# LPC O-20:4

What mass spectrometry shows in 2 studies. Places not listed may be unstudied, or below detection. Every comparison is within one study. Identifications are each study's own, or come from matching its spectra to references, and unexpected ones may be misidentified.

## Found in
* brain organoids (Homo sapiens) [1 study]
* bone marrow-derived macrophages (Mus musculus) [1 study]

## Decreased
* LPS plus IFNγ vs untreated [bone marrow-derived macrophages from mice]: 15-fold (n=4)